SERPINA1, Alpha-1-antitrypsin, Macaca mulatta

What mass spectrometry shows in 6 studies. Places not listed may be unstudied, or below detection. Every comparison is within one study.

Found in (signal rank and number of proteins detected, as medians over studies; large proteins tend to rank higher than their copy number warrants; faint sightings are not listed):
cerebrospinal fluid | no. 5 of 750 (1 study)
ovary | no. 30 of 4400 (1 study)
seminal plasma | no. 23 of 1600 (1 study)
uterus | no. 56 of 4800 (1 study)
femoral vein | no. 54 of 3300 (1 study)
fallopian tube | no. 87 of 6400 (1 study)
lung | no. 86 of 6200 (1 study)
facial skin | no. 66 of 3400 (1 study)
aortic arch | no. 79 of 4800 (1 study)
carotid artery | no. 77 of 4500 (1 study)
femoral artery | no. 69 of 3500 (1 study)
pituitary gland | no. 100 of 7200 (1 study)
skin of back | no. 94 of 5300 (1 study)
thyroid gland | no. 93 of 5000 (1 study)
ileocecum | no. 100 of 5300 (1 study)
cecum | no. 120 of 6500 (1 study)
thymus | no. 150 of 6800 (1 study)
stomach | no. 160 of 6600 (1 study)
adrenal gland | no. 170 of 7100 (1 study)
heart | no. 120 of 3300 (1 study)
duodenum | no. 170 of 5900 (1 study)
kidney | no. 190 of 5900 (1 study)
liver | no. 180 of 4900 (1 study)
spleen | no. 320 of 6400 (1 study)
pancreas | no. 400 of 5300 (1 study)
skeletal muscle | no. 340 of 2000 (1 study)
entorhinal cortex | no. 380 of 1300 (1 study)
hypothalamus | no. 850 of 6100 (1 study)
primary visual cortex | no. 410 of 1200 (1 study)
frontal pole | no. 980 of 6000 (1 study)
supramarginal gyrus | no. 1200 of 6200 (1 study)
superior temporal gyrus | no. 1300 of 6000 (1 study)
dorsolateral prefrontal cortex | no. 700 of 1100 (1 study)
hippocampus | no. 1700 of 5800 (1 study)

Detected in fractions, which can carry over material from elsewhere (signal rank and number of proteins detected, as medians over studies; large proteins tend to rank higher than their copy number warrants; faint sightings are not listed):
amniotic fluid, depleted of abundant proteins | no. 3 of 1300 (1 study)
blood plasma, depleted of abundant proteins | no. 10 of 300 (1 study)

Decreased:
albumin-depleted amniotic fluid from pregnant rhesus macaques | gestation day 110 vs day 85 | 1.7x (n=7)
albumin-depleted amniotic fluid from pregnant rhesus macaques | gestation day 135 vs day 85 | 1.6x (n=7)